== LRRFIP2, Leucine-rich repeat flightless-interacting protein 2, Equus caballus ==

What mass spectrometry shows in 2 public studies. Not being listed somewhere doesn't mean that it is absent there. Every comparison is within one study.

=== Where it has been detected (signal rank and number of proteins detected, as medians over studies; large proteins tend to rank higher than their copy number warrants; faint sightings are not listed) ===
- superficial digital flexor tendon: #2200 of 4600 (1 study)
- myofibroblasts: #1900 of 3200 (1 study)
- deep digital flexor tendon: #2200 of 3900 (1 study)
- common digital extensor tendon: #2300 of 3800 (1 study)